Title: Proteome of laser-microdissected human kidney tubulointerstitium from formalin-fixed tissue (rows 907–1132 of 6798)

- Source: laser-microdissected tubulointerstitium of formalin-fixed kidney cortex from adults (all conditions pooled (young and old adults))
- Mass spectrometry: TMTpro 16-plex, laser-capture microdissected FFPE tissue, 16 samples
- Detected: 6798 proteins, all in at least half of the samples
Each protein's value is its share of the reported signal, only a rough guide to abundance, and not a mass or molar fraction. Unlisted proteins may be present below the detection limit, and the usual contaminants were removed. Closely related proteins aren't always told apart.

907. DmX-like protein 1 (DMXL1) [Q9Y485] | 0.025%
908. Myosin phosphatase Rho-interacting protein (MPRIP) [Q6WCQ1] | 0.025%
909. Protein flightless-1 homolog (FLII) [Q13045] | 0.025%
910. Periostin (POSTN) [Q15063] | 0.025%
911. Small ribosomal subunit protein eS1 (RPS3A) [P61247] | 0.025%
912. Microsomal triglyceride transfer protein large subunit (MTTP) [P55157] | 0.025%
913. Nesprin-1 (SYNE1) [Q8NF91] | 0.025%
914. B-cell receptor-associated protein 31 (BCAP31) [P51572] | 0.025%
915. Gephyrin (GPHN) [Q9NQX3] | 0.025%
916. Galactokinase (GALK1) [P51570] | 0.025%
917. Epidermal growth factor receptor substrate 15 (EPS15) [P42566] | 0.025%
918. Proteasome subunit alpha type-6 (PSMA6) [P60900] | 0.025%
919. Proteasome adapter and scaffold protein ECM29 (ECPAS) [Q5VYK3] | 0.025%
920. Tryptophan--tRNA ligase, cytoplasmic (WARS1) [P23381] | 0.025%
921. Ras-related protein Rab-8A (RAB8A) [P61006] | 0.025%
922. Echinoderm microtubule-associated protein-like 4 (EML4) [Q9HC35] | 0.025%
923. Spermine synthase (SMS) [P52788] | 0.025%
924. Constitutive coactivator of PPAR-gamma-like protein 1 (FAM120A) [Q9NZB2] | 0.025%
925. Heterogeneous nuclear ribonucleoprotein D-like (HNRNPDL) [O14979] | 0.025%
926. Septin-11 (SEPTIN11) [Q9NVA2] | 0.025%
927. Pleckstrin homology domain-containing family A member 5 (PLEKHA5) [Q9HAU0] | 0.025%
928. Sepiapterin reductase (SPR) [P35270] | 0.025%
929. Very-long-chain 3-oxoacyl-CoA reductase (HSD17B12) [Q53GQ0] | 0.025%
930. Large ribosomal subunit protein uL16 (RPL10) [P27635] | 0.025%
931. Aldo-keto reductase family 1 member B1 (AKR1B1) [P15121] | 0.025%
932. Destrin (DSTN) [P60981] | 0.025%
933. Peripheral plasma membrane protein CASK (CASK) [O14936] | 0.025%
934. Apolipoprotein C-III (APOC3) [P02656] | 0.025%
935. Malectin (MLEC) [Q14165] | 0.025%
936. Thioredoxin reductase 2, mitochondrial (TXNRD2) [Q9NNW7] | 0.025%
937. Splicing factor 3B subunit 3 (SF3B3) [Q15393] | 0.025%
938. Parvalbumin alpha (PVALB) [P20472] | 0.025%
939. Pleckstrin homology domain-containing family A member 7 (PLEKHA7) [Q6IQ23] | 0.025%
940. 2-oxoisovalerate dehydrogenase subunit beta, mitochondrial (BCKDHB) [P21953] | 0.025%
941. Cytoskeleton-associated protein 5 (CKAP5) [Q14008] | 0.024%
942. Angiotensin-converting enzyme 2 (ACE2) [Q9BYF1] | 0.024%
943. Proteasome subunit beta type-1 (PSMB1) [P20618] | 0.024%
944. Peroxisomal sarcosine oxidase (PIPOX) [Q9P0Z9] | 0.024%
945. Ubiquitin carboxyl-terminal hydrolase 14 (USP14) [P54578] | 0.024%
946. Rabankyrin-5 (ANKFY1) [Q9P2R3] | 0.024%
947. Threonine--tRNA ligase 1, cytoplasmic (TARS1) [P26639] | 0.024%
948. Eukaryotic translation initiation factor 2 subunit 1 (EIF2S1) [P05198] | 0.024%
949. Uveal autoantigen with coiled-coil domains and ankyrin repeats (UACA) [Q9BZF9] | 0.024%
950. Lactotransferrin (LTF) [P02788] | 0.024%
951. Sec1 family domain-containing protein 1 (SCFD1) [Q8WVM8] | 0.024%
952. Serine--tRNA ligase, cytoplasmic (SARS1) [P49591] | 0.024%
953. Erlin-2 (ERLIN2) [O94905] | 0.024%
954. Electrogenic aspartate/glutamate antiporter SLC25A12, mitochondrial (SLC25A12) [O75746] | 0.024%
955. Bifunctional phosphoribosylaminoimidazole carboxylase/phosphoribosylaminoimidazole succinocarboxamide synthetase (PAICS) [P22234] | 0.024%
956. Inorganic pyrophosphatase 2, mitochondrial (PPA2) [Q9H2U2] | 0.024%
957. NAD-dependent malic enzyme, mitochondrial (ME2) [P23368] | 0.024%
958. BAR/IMD domain-containing adapter protein 2 (BAIAP2) [Q9UQB8] | 0.024%
959. Heterogeneous nuclear ribonucleoprotein U-like protein 1 (HNRNPUL1) [Q9BUJ2] | 0.024%
960. Calmin (CLMN) [Q96JQ2] | 0.024%
961. Huntingtin (HTT) [P42858] | 0.024%
962. Phosphopentomutase (PGM2) [Q96G03] | 0.024%
963. Importin-5 (IPO5) [O00410] | 0.024%
964. Small ribosomal subunit protein mS39 (PTCD3) [Q96EY7] | 0.024%
965. Protein amnionless (AMN) [Q9BXJ7] | 0.024%
966. Fibulin-1 (FBLN1) [P23142] | 0.024%
967. Single-stranded DNA-binding protein, mitochondrial (SSBP1) [Q04837] | 0.024%
968. Exportin-2 (CSE1L) [P55060] | 0.024%
969. Protein scribble homolog (SCRIB) [Q14160] | 0.024%
970. E3 ubiquitin-protein ligase RNF213 (RNF213) [Q63HN8] | 0.024%
971. Thioredoxin-like protein 1 (TXNL1) [O43396] | 0.024%
972. Coronin-1B (CORO1B) [Q9BR76] | 0.024%
973. Fascin (FSCN1) [Q16658] | 0.023%
974. Xaa-Pro aminopeptidase 1 (XPNPEP1) [Q9NQW7] | 0.023%
975. 182 kDa tankyrase-1-binding protein (TNKS1BP1) [Q9C0C2] | 0.023%
976. Leucine-rich repeat-containing protein 47 (LRRC47) [Q8N1G4] | 0.023%
977. Perilipin-3 (PLIN3) [O60664] | 0.023%
978. Tyrosine-protein phosphatase non-receptor type 23 (PTPN23) [Q9H3S7] | 0.023%
979. Glutamine--tRNA ligase (QARS1) [P47897] | 0.023%
980. Afamin (AFM) [P43652] | 0.023%
981. Coronin-1C (CORO1C) [Q9ULV4] | 0.023%
982. Proteasome subunit alpha type-1 (PSMA1) [P25786] | 0.023%
983. Glutathione peroxidase 1 (GPX1) [P07203] | 0.023%
984. 26S proteasome non-ATPase regulatory subunit 11 (PSMD11) [O00231] | 0.023%
985. Serine/threonine-protein kinase mTOR (MTOR) [P42345] | 0.023%
986. Paralemmin-3 (PALM3) [A6NDB9] | 0.023%
987. Bcl-2-like protein 13 (BCL2L13) [Q9BXK5] | 0.023%
988. Annexin A3 (ANXA3) [P12429] | 0.023%
989. Protein diaphanous homolog 1 (DIAPH1) [O60610] | 0.023%
990. Aflatoxin B1 aldehyde reductase member 2 (AKR7A2) [O43488] | 0.023%
991. Integrin alpha-1 (ITGA1) [P56199] | 0.023%
992. Heme-binding protein 2 (HEBP2) [Q9Y5Z4] | 0.023%
993. UV excision repair protein RAD23 homolog B (RAD23B) [P54727] | 0.023%
994. Adenine phosphoribosyltransferase (APRT) [P07741] | 0.023%
995. Histone H1.5 (H1-5) [P16401] | 0.023%
996. Large ribosomal subunit protein uL30 (RPL7) [P18124] | 0.023%
997. Splicing factor 3A subunit 1 (SF3A1) [Q15459] | 0.023%
998. Transport and Golgi organization protein 1 homolog (MIA3) [Q5JRA6] | 0.023%
999. WASH complex subunit 5 (WASHC5) [Q12768] | 0.023%
1000. Serpin H1 (SERPINH1) [P50454] | 0.023%
1001. Laminin subunit alpha-4 (LAMA4) [Q16363] | 0.023%
1002. Glycerol-3-phosphate dehydrogenase, mitochondrial (GPD2) [P43304] | 0.023%
1003. RuvB-like 1 (RUVBL1) [Q9Y265] | 0.023%
1004. Protein-L-isoaspartate(D-aspartate) O-methyltransferase (PCMT1) [P22061] | 0.023%
1005. Eukaryotic translation initiation factor 3 subunit F (EIF3F) [O00303] | 0.023%
1006. Cystatin-C (CST3) [P01034] | 0.023%
1007. Polyribonucleotide nucleotidyltransferase 1, mitochondrial (PNPT1) [Q8TCS8] | 0.023%
1008. Extended synaptotagmin-1 (ESYT1) [Q9BSJ8] | 0.023%
1009. Cullin-5 (CUL5) [Q93034] | 0.023%
1010. Chromodomain-helicase-DNA-binding protein 4 (CHD4) [Q14839] | 0.023%
1011. Scaffold attachment factor B1 (SAFB) [Q15424] | 0.023%
1012. PDZ domain-containing protein GIPC2 (GIPC2) [Q8TF65] | 0.023%
1013. Eukaryotic translation initiation factor 4 gamma 2 (EIF4G2) [P78344] | 0.023%
1014. Glycerol-3-phosphate dehydrogenase 1-like protein (GPD1L) [Q8N335] | 0.023%
1015. ATPase family AAA domain-containing protein 3A (ATAD3A) [Q9NVI7] | 0.023%
1016. Heat shock protein 105 kDa (HSPH1) [Q92598] | 0.023%
1017. Protein S100-A6 (S100A6) [P06703] | 0.023%
1018. Unconventional myosin-Ib (MYO1B) [O43795] | 0.023%
1019. 5'-3' exoribonuclease 2 (XRN2) [Q9H0D6] | 0.023%
1020. Clustered mitochondria protein homolog (CLUH) [O75153] | 0.023%
1021. Secernin-2 (SCRN2) [Q96FV2] | 0.023%
1022. Pigment epithelium-derived factor (SERPINF1) [P36955] | 0.022%
1023. Pyridoxal kinase (PDXK) [O00764] | 0.022%
1024. UDP-glucuronosyltransferase 1A9 (UGT1A9/UGT1A8) [O60656] | 0.022%
1025. Serine/threonine-protein kinase OSR1 (OXSR1) [O95747] | 0.022%
1026. Probable ATP-dependent RNA helicase DDX5 (DDX5) [P17844] | 0.022%
1027. Alpha-N-acetylglucosaminidase (NAGLU) [P54802] | 0.022%
1028. Putative hydrolase DDAH2 (DDAH2) [O95865] | 0.022%
1029. Phosphatidylinositol 4-kinase alpha (PI4KA) [P42356] | 0.022%
1030. Mitochondrial adenyl nucleotide antiporter SLC25A24 (SLC25A24) [Q6NUK1] | 0.022%
1031. Heterogeneous nuclear ribonucleoprotein F (HNRNPF) [P52597] | 0.022%
1032. Proteasome subunit alpha type-7 (PSMA7) [O14818] | 0.022%
1033. 1-acyl-sn-glycerol-3-phosphate acyltransferase gamma (AGPAT3) [Q9NRZ7] | 0.022%
1034. Histidine--tRNA ligase, cytoplasmic (HARS1) [P12081] | 0.022%
1035. DnaJ homolog subfamily C member 11 (DNAJC11) [Q9NVH1] | 0.022%
1036. Hydroxyacylglutathione hydrolase, mitochondrial (HAGH) [Q16775] | 0.022%
1037. Coagulation factor XIII A chain (F13A1) [P00488] | 0.022%
1038. Beta-2-syntrophin (SNTB2) [Q13425] | 0.022%
1039. Flotillin-2 (FLOT2) [Q14254] | 0.022%
1040. Glycogen phosphorylase, liver form (PYGL) [P06737] | 0.022%
1041. CD2-associated protein (CD2AP) [Q9Y5K6] | 0.022%
1042. EF-hand domain-containing protein D1 (EFHD1) [Q9BUP0] | 0.022%
1043. Transportin-1 (TNPO1) [Q92973] | 0.022%
1044. Cysteine and glycine-rich protein 1 (CSRP1) [P21291] | 0.022%
1045. Glutaredoxin-1 (GLRX) [P35754] | 0.022%
1046. 116 kDa U5 small nuclear ribonucleoprotein component (EFTUD2) [Q15029] | 0.022%
1047. Cytoplasmic FMR1-interacting protein 2 (CYFIP2) [Q96F07] | 0.022%
1048. Alpha-parvin (PARVA) [Q9NVD7] | 0.022%
1049. NADH dehydrogenase [ubiquinone] 1 beta subcomplex subunit 6 (NDUFB6) [O95139] | 0.022%
1050. Leucine--tRNA ligase, mitochondrial (LARS2) [Q15031] | 0.022%
1051. Rho GTPase-activating protein 1 (ARHGAP1) [Q07960] | 0.022%
1052. Translational activator of cytochrome c oxidase 1 (TACO1) [Q9BSH4] | 0.022%
1053. Eukaryotic translation initiation factor 2 subunit 3 (EIF2S3/EIF2S3B) [P41091] | 0.022%
1054. Thyroid hormone receptor-associated protein 3 (THRAP3) [Q9Y2W1] | 0.022%
1055. 1,4-alpha-glucan-branching enzyme (GBE1) [Q04446] | 0.022%
1056. AP-1 complex subunit gamma-1 (AP1G1) [O43747] | 0.022%
1057. Ubiquitin carboxyl-terminal hydrolase isozyme L1 (UCHL1) [P09936] | 0.022%
1058. Galectin-2 (LGALS2) [P05162] | 0.022%
1059. Ras-related C3 botulinum toxin substrate 1 (RAC1) [P63000] | 0.022%
1060. Inactive phospholipase C-like protein 1 (PLCL1) [Q15111] | 0.022%
1061. Pleckstrin homology domain-containing family A member 6 (PLEKHA6) [Q9Y2H5] | 0.022%
1062. Ras-related protein Rab-14 (RAB14) [P61106] | 0.022%
1063. Beta-centractin (ACTR1B) [P42025] | 0.022%
1064. DNA topoisomerase 2-beta (TOP2B) [Q02880] | 0.022%
1065. Ankyrin-1 (ANK1) [P16157] | 0.022%
1066. Myc box-dependent-interacting protein 1 (BIN1) [O00499] | 0.022%
1067. Exportin-7 (XPO7) [Q9UIA9] | 0.022%
1068. 3'(2'),5'-bisphosphate nucleotidase 1 (BPNT1) [O95861] | 0.021%
1069. Vacuolar protein sorting-associated protein 26A (VPS26A) [O75436] | 0.021%
1070. Proteasome subunit alpha type-5 (PSMA5) [P28066] | 0.021%
1071. Coiled-coil domain-containing protein 22 (CCDC22) [O60826] | 0.021%
1072. FK506-binding protein 15 (FKBP15) [Q5T1M5] | 0.021%
1073. Ethanolamine-phosphate cytidylyltransferase (PCYT2) [Q99447] | 0.021%
1074. DnaJ homolog subfamily A member 3, mitochondrial (DNAJA3) [Q96EY1] | 0.021%
1075. Superkiller complex protein 2 (SKIC2) [Q15477] | 0.021%
1076. Host cell factor 1 (HCFC1) [P51610] | 0.021%
1077. Fructose-bisphosphate aldolase C (ALDOC) [P09972] | 0.021%
1078. Endoribonuclease LACTB2 (LACTB2) [Q53H82] | 0.021%
1079. Large ribosomal subunit protein P2 (RPLP2) [P05387] | 0.021%
1080. Small ribosomal subunit protein uS7 (RPS5) [P46782] | 0.021%
1081. Plastin-2 (LCP1) [P13796] | 0.021%
1082. LLGL scribble cell polarity complex component 2 (LLGL2) [Q6P1M3] | 0.021%
1083. Methionine adenosyltransferase 2 subunit beta (MAT2B) [Q9NZL9] | 0.021%
1084. Ubiquitin-like modifier-activating enzyme 6 (UBA6) [A0AVT1] | 0.021%
1085. cAMP-dependent protein kinase type I-alpha regulatory subunit (PRKAR1A) [P10644] | 0.021%
1086. Sorting nexin-6 (SNX6) [Q9UNH7] | 0.021%
1087. Dihydroorotate dehydrogenase (quinone), mitochondrial (DHODH) [Q02127] | 0.021%
1088. N-acetylglucosamine-6-sulfatase (GNS) [P15586] | 0.021%
1089. Microtubule-associated protein tau (MAPT) [P10636] | 0.021%
1090. Apoptotic chromatin condensation inducer in the nucleus (ACIN1) [Q9UKV3] | 0.021%
1091. Aspartoacylase (ASPA) [P45381] | 0.021%
1092. Adipocyte enhancer-binding protein 1 (AEBP1) [Q8IUX7] | 0.021%
1093. Large ribosomal subunit protein uL22 (RPL17) [P18621] | 0.021%
1094. Barrier-to-autointegration factor (BANF1) [O75531] | 0.021%
1095. Target of Myb1 membrane trafficking protein (TOM1) [O60784] | 0.021%
1096. Gamma-glutamylaminecyclotransferase (GGACT) [Q9BVM4] | 0.021%
1097. PALM2-AKAP2 fusion protein (PALM2AKAP2) [Q9Y2D5] | 0.021%
1098. Mitochondrial intermediate peptidase (MIPEP) [Q99797] | 0.021%
1099. Angiotensinogen (AGT) [P01019] | 0.021%
1100. Sulfotransferase 1C2 (SULT1C2) [O00338] | 0.021%
1101. Eukaryotic translation initiation factor 3 subunit D (EIF3D) [O15371] | 0.021%
1102. Y-box-binding protein 1 (YBX1) [P67809] | 0.021%
1103. Nucleobindin-1 (NUCB1) [Q02818] | 0.021%
1104. Ubiquitin-conjugating enzyme E2 N (UBE2N/UBE2NL) [P61088] | 0.021%
1105. C4b-binding protein alpha chain (C4BPA) [P04003] | 0.021%
1106. NADH dehydrogenase [ubiquinone] 1 beta subcomplex subunit 7 (NDUFB7) [P17568] | 0.021%
1107. ATP-dependent RNA helicase DDX19A (DDX19A) [Q9NUU7] | 0.021%
1108. NADPH:adrenodoxin oxidoreductase, mitochondrial (FDXR) [P22570] | 0.021%
1109. Heterogeneous nuclear ribonucleoprotein H2 (HNRNPH2) [P55795] | 0.021%
1110. VPS35 endosomal protein-sorting factor-like (VPS35L) [Q7Z3J2] | 0.021%
1111. Replication protein A 70 kDa DNA-binding subunit (RPA1) [P27694] | 0.021%
1112. Prolyl endopeptidase (PREP) [P48147] | 0.021%
1113. von Willebrand factor A domain-containing protein 1 (VWA1) [Q6PCB0] | 0.021%
1114. Vesicle-trafficking protein SEC22b (SEC22B) [O75396] | 0.021%
1115. Mitochondrial inner membrane m-AAA protease component paraplegin (SPG7) [Q9UQ90] | 0.021%
1116. Heme oxygenase 2 (HMOX2) [P30519] | 0.021%
1117. N-acyl-aromatic-L-amino acid amidohydrolase (carboxylate-forming) (ACY3) [Q96HD9] | 0.021%
1118. Deoxynucleoside triphosphate triphosphohydrolase SAMHD1 (SAMHD1) [Q9Y3Z3] | 0.021%
1119. Large ribosomal subunit protein uL23 (RPL23A) [P62750] | 0.021%
1120. Protein transport protein Sec16A (SEC16A) [O15027] | 0.02%
1121. Tubulin-specific chaperone A (TBCA) [O75347] | 0.02%
1122. 6-phosphofructo-2-kinase/fructose-2,6-bisphosphatase 2 (PFKFB2) [O60825] | 0.02%
1123. Nicotinamide phosphoribosyltransferase (NAMPT) [P43490] | 0.02%
1124. Adenylate kinase isoenzyme 1 (AK1) [P00568] | 0.02%
1125. Isocitrate dehydrogenase [NAD] subunit alpha, mitochondrial (IDH3A) [P50213] | 0.02%
1126. Delta-1-pyrroline-5-carboxylate synthase (ALDH18A1) [P54886] | 0.02%
1127. Heparin cofactor 2 (SERPIND1) [P05546] | 0.02%
1128. Galectin-3-binding protein (LGALS3BP) [Q08380] | 0.02%
1129. Eukaryotic translation initiation factor 3 subunit C (EIF3C/EIF3CL) [Q99613] | 0.02%
1130. NADH dehydrogenase [ubiquinone] 1 beta subcomplex subunit 9 (NDUFB9) [Q9Y6M9] | 0.02%
1131. Eukaryotic translation initiation factor 2 subunit 2 (EIF2S2) [P20042] | 0.02%
1132. Vesicle-associated membrane protein-associated protein A (VAPA) [Q9P0L0] | 0.02%